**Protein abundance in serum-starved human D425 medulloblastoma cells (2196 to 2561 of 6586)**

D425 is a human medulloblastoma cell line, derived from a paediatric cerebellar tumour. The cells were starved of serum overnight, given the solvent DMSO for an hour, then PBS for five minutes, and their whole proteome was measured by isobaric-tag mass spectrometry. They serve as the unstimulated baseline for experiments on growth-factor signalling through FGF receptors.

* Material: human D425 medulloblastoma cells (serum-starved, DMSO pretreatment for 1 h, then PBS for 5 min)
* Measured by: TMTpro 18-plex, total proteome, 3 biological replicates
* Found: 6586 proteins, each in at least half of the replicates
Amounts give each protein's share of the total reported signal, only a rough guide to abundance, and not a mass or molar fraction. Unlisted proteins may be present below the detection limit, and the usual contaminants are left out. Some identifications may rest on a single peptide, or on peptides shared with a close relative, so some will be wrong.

rank	gene	protein	share (ppm)
2196	HELZ	Probable helicase with zinc finger domain	68
2197	POLR3E	DNA-directed RNA polymerase III subunit RPC5	68
2198	SFXN4	Sideroflexin-4	68
2199	DNAJC11	DnaJ homolog subfamily C member 11	68
2200	CTR9	RNA polymerase-associated protein CTR9 homolog	67
2201	FAF1	FAS-associated factor 1	67
2202	SRI	Sorcin	67
2203	EWSR1	RNA-binding protein EWS	67
2204	MRPS25	Small ribosomal subunit protein mS25	67
2205	BIRC6	Dual E2 ubiquitin-conjugating enzyme/E3 ubiquitin-protein ligase BIRC6	67
2206	CTSD	Cathepsin D	67
2207	RFC2	Replication factor C subunit 2	67
2208	SERPINF1	Pigment epithelium-derived factor	67
2209	ELP1	Elongator complex protein 1	67
2210	CWF19L1	CWF19-like protein 1	67
2211	MRPL47	Large ribosomal subunit protein uL29m	67
2212	CREBBP	CREB-binding protein	67
2213	METTL13	eEF1A lysine and N-terminal methyltransferase	67
2214	PDXDC1	Pyridoxal-dependent decarboxylase domain-containing protein 1	66
2215	COPS5	COP9 signalosome complex subunit 5	66
2216	OSBPL8	Oxysterol-binding protein-related protein 8	66
2217	CCDC22	Coiled-coil domain-containing protein 22	66
2218	ME1	NADP-dependent malic enzyme	66
2219	CAMSAP1	Calmodulin-regulated spectrin-associated protein 1	66
2220	ATP2B4	Plasma membrane calcium-transporting ATPase 4	66
2221	EXOC8	Exocyst complex component 8	66
2222	GYG1	Glycogenin-1	66
2223	ACSL4	Long-chain-fatty-acid--CoA ligase 4	66
2224	ARHGAP42	Rho GTPase-activating protein 42	66
2225	SMAP1	Stromal membrane-associated protein 1	66
2226	QKI	KH domain-containing RNA-binding protein QKI	66
2227	HOOK1	Protein Hook homolog 1	66
2228	SEC24A	Protein transport protein Sec24A	66
2229	EMC10	ER membrane protein complex subunit 10	66
2230	PAWR	PRKC apoptosis WT1 regulator protein	66
2231	ZC3H7B	Zinc finger CCCH domain-containing protein 7B	66
2232	DDX51	ATP-dependent RNA helicase DDX51	66
2233	SURF4	Surfeit locus protein 4	66
2234	EEFSEC	Selenocysteine-specific elongation factor	66
2235	GSTO1	Glutathione S-transferase omega-1	66
2236	IPO9	Importin-9	66
2237	ADAM10	Disintegrin and metalloproteinase domain-containing protein 10	66
2238	GCSH	Glycine cleavage system H protein, mitochondrial	65
2239	YTHDF1	YTH domain-containing family protein 1	65
2240	ZNF330	Zinc finger protein 330	65
2241	PHF5A	PHD finger-like domain-containing protein 5A	65
2242	SFSWAP	Splicing factor, suppressor of white-apricot homolog	65
2243	PKN1	Serine/threonine-protein kinase N1	65
2244	PI4K2A	Phosphatidylinositol 4-kinase type 2-alpha	65
2245	ELMO1	Engulfment and cell motility protein 1	65
2246	ACBD5	Acyl-CoA-binding domain-containing protein 5	65
2247	DDX52	Probable ATP-dependent RNA helicase DDX52	65
2248	RSU1	Ras suppressor protein 1	65
2249	FOXRED1	FAD-dependent oxidoreductase domain-containing protein 1	65
2250	DNPH1	5-hydroxymethyl-dUMP N-hydrolase	65
2251	ABLIM1	Actin-binding LIM protein 1	65
2252	GNAS	Guanine nucleotide-binding protein G(s) subunit alpha isoforms XLas	65
2253	KATNB1	Katanin p80 WD40 repeat-containing subunit B1	65
2254	SDF2L1	Stromal cell-derived factor 2-like protein 1	65
2255	CDC42	Cell division control protein 42 homolog	65
2256	CETN2	Centrin-2	64
2257	B3GAT3	Galactosylgalactosylxylosylprotein 3-beta-glucuronosyltransferase 3	64
2258	DPP9	Dipeptidyl peptidase 9	64
2259	POLRMT	DNA-directed RNA polymerase, mitochondrial	64
2260	KYAT3	Kynurenine--oxoglutarate transaminase 3	64
2261	RPL7L1	Ribosomal protein uL30-like	64
2262	STX4	Syntaxin-4	64
2263	FKBP15	FK506-binding protein 15	64
2264	NDUFV2	NADH dehydrogenase [ubiquinone] flavoprotein 2, mitochondrial	64
2265	VPS36	Vacuolar protein-sorting-associated protein 36	64
2266	SARS2	Serine--tRNA ligase, mitochondrial	64
2267	MORC2	ATPase MORC2	64
2268	ARMC9	LisH domain-containing protein ARMC9	64
2269	ARMT1	Damage-control phosphatase ARMT1	64
2270	CA4	Carbonic anhydrase 4	64
2271	NFS1	Cysteine desulfurase	64
2272	GPD1L	Glycerol-3-phosphate dehydrogenase 1-like protein	64
2273	PIK3C2A	Phosphatidylinositol 4-phosphate 3-kinase C2 domain-containing subunit alpha	64
2274	DBT	Lipoamide acyltransferase component of branched-chain alpha-keto acid dehydrogenase complex, mitochondrial	64
2275	LAS1L	Ribosomal biogenesis protein LAS1L	64
2276	STK26	Serine/threonine-protein kinase 26	64
2277	CDC40	Pre-mRNA-processing factor 17	64
2278	DHX33	ATP-dependent RNA helicase DHX33	63
2279	CAPN7	Calpain-7	63
2280	GFUS	GDP-L-fucose synthase	63
2281	SDC2	Syndecan-2	63
2282	CSNK1A1	Casein kinase I isoform alpha	63
2283	NUDT3	Diphosphoinositol polyphosphate phosphohydrolase 1	63
2284	SPTY2D1	Protein SPT2 homolog	63
2285	HDAC1	Histone deacetylase 1	63
2286	CCDC93	Coiled-coil domain-containing protein 93	63
2287	NUDT2	Bis(5'-nucleosyl)-tetraphosphatase [asymmetrical]	63
2288	LSM2	U6 snRNA-associated Sm-like protein LSm2	63
2289	ARL6IP1	ADP-ribosylation factor-like protein 6-interacting protein 1	63
2290	NDUFC2	NADH dehydrogenase [ubiquinone] 1 subunit C2	63
2291	CCDC88A	Girdin	63
2292	TLK2	Serine/threonine-protein kinase tousled-like 2	63
2293	NBDY	Negative regulator of P-body association	63
2294	CMPK1	UMP-CMP kinase	63
2295	PTPN1	Tyrosine-protein phosphatase non-receptor type 1	63
2296	VPS4B	Vacuolar protein sorting-associated protein 4B	63
2297	DNAJC10	DnaJ homolog subfamily C member 10	63
2298	DLG3	Disks large homolog 3	63
2299	NIFK	MKI67 FHA domain-interacting nucleolar phosphoprotein	63
2300	FAF2	FAS-associated factor 2	63
2301	USP13	Ubiquitin carboxyl-terminal hydrolase 13	63
2302	CCS	Copper chaperone for superoxide dismutase	63
2303	ANKLE2	Ankyrin repeat and LEM domain-containing protein 2	63
2304	NUP35	Nucleoporin NUP35	63
2305	TBC1D13	TBC1 domain family member 13	63
2306	DCUN1D1	DCN1-like protein 1	63
2307	DAG1	Dystroglycan 1	63
2308	CERS2	Ceramide synthase 2	62
2309	TSPAN7	Tetraspanin-7	62
2310	RNASEH2A	Ribonuclease H2 subunit A	62
2311	USP24	Ubiquitin carboxyl-terminal hydrolase 24	62
2312	CNOT2	CCR4-NOT transcription complex subunit 2	62
2313	G3BP2	Ras GTPase-activating protein-binding protein 2	62
2314	RELA	Transcription factor p65	62
2315	SSU72	RNA polymerase II subunit A C-terminal domain phosphatase SSU72	62
2316	AKAP13	A-kinase anchor protein 13	62
2317	DRG1	Developmentally-regulated GTP-binding protein 1	62
2318	OGA	Protein O-GlcNAcase	62
2319	TIGAR	Fructose-2,6-bisphosphatase TIGAR	62
2320	TBC1D4	TBC1 domain family member 4	62
2321	P4HA1	Prolyl 4-hydroxylase subunit alpha-1	62
2322	PSME4	Proteasome activator complex subunit 4	62
2323	SDF4	45 kDa calcium-binding protein	62
2324	TAOK3	Serine/threonine-protein kinase TAO3	62
2325	WIPI2	WD repeat domain phosphoinositide-interacting protein 2	62
2326	CTCF	Transcriptional repressor CTCF	62
2327	TIMM8B	Mitochondrial import inner membrane translocase subunit Tim8 B	62
2328	PPIE	Peptidyl-prolyl cis-trans isomerase E	62
2329	ERP44	Endoplasmic reticulum resident protein 44	62
2330	NUDCD3	NudC domain-containing protein 3	61
2331	PSMB2	Proteasome subunit beta type-2	61
2332	PBXIP1	Pre-B-cell leukemia transcription factor-interacting protein 1	61
2333	LSS	Lanosterol synthase	61
2334	TOR1AIP2	Torsin-1A-interacting protein 2	61
2335	MRPL15	Large ribosomal subunit protein uL15m	61
2336	SNX3	Sorting nexin-3	61
2337	CDK5	Cyclin-dependent kinase 5	61
2338	GTF2F2	General transcription factor IIF subunit 2	61
2339	AIP	AH receptor-interacting protein	61
2340	TIMMDC1	Complex I assembly factor TIMMDC1, mitochondrial	61
2341	CDK9	Cyclin-dependent kinase 9	61
2342	CYP27A1	Sterol 26-hydroxylase, mitochondrial	61
2343	STXBP6	Syntaxin-binding protein 6	61
2344	TEX10	Testis-expressed protein 10	61
2345	UROD	Uroporphyrinogen decarboxylase	61
2346	SMAD4	Mothers against decapentaplegic homolog 4	61
2347	LUC7L	Putative RNA-binding protein Luc7-like 1	61
2348	SCFD1	Sec1 family domain-containing protein 1	61
2349	ACSS2	Acetyl-coenzyme A synthetase, cytoplasmic	61
2350	SLC35B2	Adenosine 3'-phospho 5'-phosphosulfate transporter 1	60
2351	VPS26A	Vacuolar protein sorting-associated protein 26A	60
2352	CHD8	Chromodomain-helicase-DNA-binding protein 8	60
2353	ITPA	Inosine triphosphate pyrophosphatase	60
2354	SLC4A2	Anion exchange protein 2	60
2355	TRNT1	CCA tRNA nucleotidyltransferase 1, mitochondrial	60
2356	MTCH2	Mitochondrial carrier homolog 2	60
2357	CDC42BPB	Serine/threonine-protein kinase MRCK beta	60
2358	PEPD	Xaa-Pro dipeptidase	60
2359	CFAP298	Cilia- and flagella-associated protein 298	60
2360	SLC25A15	Mitochondrial ornithine transporter 1	60
2361	PAM16	Mitochondrial import inner membrane translocase subunit TIM16	60
2362	CARS2	Probable cysteine--tRNA ligase, mitochondrial	60
2363	CEBPZOS	Protein CEBPZOS	60
2364	HEXA	Beta-hexosaminidase subunit alpha	60
2365	ZMAT2	Zinc finger matrin-type protein 2	60
2366	GCC2	GRIP and coiled-coil domain-containing protein 2	60
2367	ILK	Scaffold protein ILK	60
2368	MACROD1	ADP-ribose glycohydrolase MACROD1	60
2369	FAM162A	Protein FAM162A	60
2370	TM9SF3	Transmembrane 9 superfamily member 3	60
2371	LTV1	Protein LTV1 homolog	60
2372	METTL14	N(6)-adenosine-methyltransferase non-catalytic subunit METTL14	60
2373	MON2	Protein MON2 homolog	60
2374	DCP1B	mRNA-decapping enzyme 1B	59
2375	SNAP29	Synaptosomal-associated protein 29	59
2376	GOLGA5	Golgin subfamily A member 5	59
2377	CNOT3	CCR4-NOT transcription complex subunit 3	59
2378	SAMHD1	Deoxynucleoside triphosphate triphosphohydrolase SAMHD1	59
2379	RB1	Retinoblastoma-associated protein	59
2380	SIGMAR1	Sigma non-opioid intracellular receptor 1	59
2381	IPO8	Importin-8	59
2382	MARK2	Serine/threonine-protein kinase MARK2	59
2383	WDR11	WD repeat-containing protein 11	59
2384	SEPTIN8	Septin-8	59
2385	CHCHD6	MICOS complex subunit MIC25	59
2386	CTTNBP2NL	CTTNBP2 N-terminal-like protein	59
2387	RIOK1	Serine/threonine-protein kinase RIO1	59
2388	LATS1	Serine/threonine-protein kinase LATS1	59
2389	RAB5B	Ras-related protein Rab-5B	59
2390	YKT6	Synaptobrevin homolog YKT6	59
2391	ARFGEF2	Brefeldin A-inhibited guanine nucleotide-exchange protein 2	59
2392	PRKRA	Interferon-inducible double-stranded RNA-dependent protein kinase activator A	59
2393	OPLAH	5-oxoprolinase	59
2394	PAFAH1B2	Platelet-activating factor acetylhydrolase IB subunit alpha2	59
2395	WDR77	Methylosome protein WDR77	59
2396	REEP5	Receptor expression-enhancing protein 5	58
2397	NCK1	SH2/SH3 adapter protein NCK1	58
2398	MIOS	GATOR2 complex protein MIOS	58
2399	ACAP2	Arf-GAP with coiled-coil, ANK repeat and PH domain-containing protein 2	58
2400	TAOK1	Serine/threonine-protein kinase TAO1	58
2401	STAM2	Signal transducing adapter molecule 2	58
2402	NUBP2	Cytosolic Fe-S cluster assembly factor NUBP2	58
2403	ANKHD1	Ankyrin repeat and KH domain-containing protein 1	58
2404	WASHC4	WASH complex subunit 4	58
2405	MAP3K7	Mitogen-activated protein kinase kinase kinase 7	58
2406	COX7A2L	Cytochrome c oxidase subunit 7A2-like, mitochondrial	58
2407	GTF2E2	Transcription initiation factor IIE subunit beta	58
2408	LENG8	Leukocyte receptor cluster member 8	58
2409	PPIP5K2	Inositol hexakisphosphate and diphosphoinositol-pentakisphosphate kinase 2	58
2410	COA3	Cytochrome c oxidase assembly factor 3 homolog, mitochondrial	58
2411	CHAF1A	Chromatin assembly factor 1 subunit A	58
2412	DHODH	Dihydroorotate dehydrogenase (quinone), mitochondrial	58
2413	UPF3B	Regulator of nonsense transcripts 3B	58
2414	NOM1	Nucleolar MIF4G domain-containing protein 1	58
2415	OAT	Ornithine aminotransferase, mitochondrial	58
2416	DMAP1	DNA methyltransferase 1-associated protein 1	58
2417	TRAPPC8	Trafficking protein particle complex subunit 8	58
2418	COIL	Coilin	58
2419	FERMT2	Fermitin family homolog 2	58
2420	C9orf78	Splicing factor C9orf78	57
2421	MYO9B	Unconventional myosin-IXb	57
2422	DTD1	D-aminoacyl-tRNA deacylase 1	57
2423	GABPA	GA-binding protein alpha chain	57
2424	SPEN	Msx2-interacting protein	57
2425	CA2	Carbonic anhydrase 2	57
2426	POLD3	DNA polymerase delta subunit 3	57
2427	COA6	Cytochrome c oxidase assembly factor 6 homolog	57
2428	RRAS2	Ras-related protein R-Ras2	57
2429	ZNF462	Zinc finger protein 462	57
2430	BPNT1	3'(2'),5'-bisphosphate nucleotidase 1	57
2431	PSMD5	26S proteasome non-ATPase regulatory subunit 5	57
2432	BCKDK	Branched-chain alpha-ketoacid dehydrogenase kinase	57
2433	DHX29	ATP-dependent RNA helicase DHX29	57
2434	NDUFAB1	Acyl carrier protein, mitochondrial	57
2435	DENND4C	DENN domain-containing protein 4C	57
2436	ACSL3	Fatty acid CoA ligase Acsl3	57
2437	MRPL10	Large ribosomal subunit protein uL10m	57
2438	LPCAT1	Lysophosphatidylcholine acyltransferase 1	57
2439	YJU2	Splicing factor YJU2	56
2440	SMARCD1	SWI/SNF-related matrix-associated actin-dependent regulator of chromatin subfamily D member 1	56
2441	MYCBP2	E3 ubiquitin-protein ligase MYCBP2	56
2442	ZMYM2	Zinc finger MYM-type protein 2	56
2443	KIN	DNA/RNA-binding protein KIN17	56
2444	NT5C3A	Cytosolic 5'-nucleotidase 3A	56
2445	GRK2	Beta-adrenergic receptor kinase 1	56
2446	AP1AR	AP-1 complex-associated regulatory protein	56
2447	TRUB1	Pseudouridylate synthase TRUB1	56
2448	KIFBP	KIF-binding protein	56
2449	NBAS	NBAS subunit of NRZ tethering complex	56
2450	LMCD1	LIM and cysteine-rich domains protein 1	56
2451	MPDZ	Multiple PDZ domain protein	56
2452	ZNF718	Zinc finger protein 718	56
2453	ARF4	ADP-ribosylation factor 4	56
2454	ARMC1	Armadillo repeat-containing protein 1	56
2455	SAAL1	Protein SAAL1	56
2456	EIF2B5	Translation initiation factor eIF2B subunit epsilon	56
2457	SSR1	Translocon-associated protein subunit alpha	56
2458	HOOK3	Protein Hook homolog 3	56
2459	GMDS	GDP-mannose 4,6 dehydratase	56
2460	AMER2	APC membrane recruitment protein 2	56
2461	GTPBP1	GTP-binding protein 1	56
2462	AGFG1	Arf-GAP domain and FG repeat-containing protein 1	55
2463	BCCIP	BRCA2 and CDKN1A-interacting protein	55
2464	SUPV3L1	ATP-dependent RNA helicase SUPV3L1, mitochondrial	55
2465	MYO7A	Unconventional myosin-VIIa	55
2466	LZTFL1	Leucine zipper transcription factor-like protein 1	55
2467	FASTKD5	FAST kinase domain-containing protein 5, mitochondrial	55
2468	DBR1	Lariat debranching enzyme	55
2469	PPM1B	Protein phosphatase 1B	55
2470	LEMD2	LEM domain-containing protein 2	55
2471	AGPAT1	1-acyl-sn-glycerol-3-phosphate acyltransferase alpha	55
2472	GAK	Cyclin-G-associated kinase	55
2473	GSK3B	Glycogen synthase kinase-3 beta	55
2474	WDR70	WD repeat-containing protein 70	55
2475	VPS28	Vacuolar protein sorting-associated protein 28 homolog	55
2476	HACL1	2-hydroxyacyl-CoA lyase 1	55
2477	INTS4	Integrator complex subunit 4	55
2478	SQLE	Squalene monooxygenase	55
2479	SEPTIN4	Septin-4	55
2480	SLC25A6	ADP/ATP translocase 3	55
2481	ERAL1	GTPase Era, mitochondrial	55
2482	CRLF3	Cytokine receptor-like factor 3	55
2483	THOC7	THO complex subunit 7	55
2484	CENPB	Major centromere autoantigen B	55
2485	KMT2A	Histone-lysine N-methyltransferase 2A	55
2486	AGK	Acylglycerol kinase, mitochondrial	54
2487	MMTAG2	Multiple myeloma tumor-associated protein 2	54
2488	CRYBG3	Very large A-kinase anchor protein	54
2489	ATF1	Cyclic AMP-dependent transcription factor ATF-1	54
2490	TMX2	Thioredoxin-related transmembrane protein 2	54
2491	LARS2	Leucine--tRNA ligase, mitochondrial	54
2492	CLIP1	CAP-Gly domain-containing linker protein 1	54
2493	TMEM43	Transmembrane protein 43	54
2494	PSAT1	Phosphoserine aminotransferase	54
2495	FAHD1	Oxaloacetate tautomerase FAHD1, mitochondrial	54
2496	QRICH1	Transcriptional regulator QRICH1	54
2497	TASOR	Protein TASOR	54
2498	PREPL	Prolyl endopeptidase-like	54
2499	CDK5RAP3	CDK5 regulatory subunit-associated protein 3	54
2500	NAA20	N-alpha-acetyltransferase 20	54
2501	LAMP1	Lysosome-associated membrane glycoprotein 1	54
2502	GSTM3	Glutathione S-transferase Mu 3	54
2503	DDX31	ATP-dependent DNA helicase DDX31	54
2504	BICD2	Protein bicaudal D homolog 2	54
2505	MESD	LRP chaperone MESD	54
2506	HMCES	Abasic site processing protein HMCES	54
2507	SLC44A1	Choline transporter-like protein 1	54
2508	SMARCAD1	SWI/SNF-related matrix-associated actin-dependent regulator of chromatin subfamily A containing DEAD/H box 1	54
2509	CDKN2AIP	CDKN2A-interacting protein	54
2510	ZNF687	Zinc finger protein 687	54
2511	MNAT1	CDK-activating kinase assembly factor MAT1	54
2512	ATAD3B	ATPase family AAA domain-containing protein 3B	54
2513	KAT7	Histone acetyltransferase KAT7	54
2514	SRA1	Steroid receptor RNA activator 1	54
2515	PCM1	Pericentriolar material 1 protein	54
2516	ATL2	Atlastin-2	54
2517	HGH1	Protein HGH1 homolog	53
2518	SSR4	Translocon-associated protein subunit delta	53
2519	MED24	Mediator of RNA polymerase II transcription subunit 24	53
2520	EHD4	EH domain-containing protein 4	53
2521	MRPL53	Large ribosomal subunit protein mL53	53
2522	GTF3C4	General transcription factor 3C polypeptide 4	53
2523	NUP188	Nucleoporin NUP188	53
2524	COG4	Conserved oligomeric Golgi complex subunit 4	53
2525	TCAF1	TRPM8 channel-associated factor 1	53
2526	RTF2	Replication termination factor 2	53
2527	NARS2	Asparaginyl-tRNA synthetase	53
2528	TRIM65	E3 ubiquitin-protein ligase TRIM65	53
2529	KDM3A	Lysine-specific demethylase 3A	53
2530	SUMF2	Inactive C-alpha-formylglycine-generating enzyme 2	53
2531	IMPDH1	Inosine-5'-monophosphate dehydrogenase 1	53
2532	MTX1	Metaxin-1	53
2533	RABEP2	Rab GTPase-binding effector protein 2	53
2534	RBPJ	Recombining binding protein suppressor of hairless	53
2535	ALG5	Dolichyl-phosphate beta-glucosyltransferase	53
2536	SPAG5	Sperm-associated antigen 5	53
2537	ADPRS	ADP-ribosylhydrolase ARH3	53
2538	SLC25A12	Electrogenic aspartate/glutamate antiporter SLC25A12, mitochondrial	53
2539	BOLA3	BolA-like protein 3	53
2540	TMTC3	Protein O-mannosyl-transferase TMTC3	53
2541	PTGR3	Prostaglandin reductase 3	53
2542	FAM3C	Protein FAM3C	53
2543	MPHOSPH8	M-phase phosphoprotein 8	53
2544	RSBN1L	Lysine-specific demethylase RSBN1L	53
2545	ZNF706	Zinc finger protein 706	53
2546	EGLN1	Egl nine homolog 1	53
2547	POLR2H	DNA-directed RNA polymerases I, II, and III subunit RPABC3	53
2548	CTNNA1	Catenin alpha-1	53
2549	M6PR	Cation-dependent mannose-6-phosphate receptor	53
2550	MTA3	Metastasis-associated protein MTA3	52
2551	FAM210A	Protein FAM210A	52
2552	KIFC1	Kinesin-like protein KIFC1	52
2553	CHMP5	Charged multivesicular body protein 5	52
2554	ORC2	Origin recognition complex subunit 2	52
2555	PHC2	Polyhomeotic-like protein 2	52
2556	BNIP1	Vesicle transport protein SEC20	52
2557	MLST8	Target of rapamycin complex subunit LST8	52
2558	CUL2	Cullin-2	52
2559	UTP11	Probable U3 small nucleolar RNA-associated protein 11	52
2560	TEAD1	Transcriptional enhancer factor TEF-1	52
2561	BCKDHA	2-oxoisovalerate dehydrogenase subunit alpha, mitochondrial	52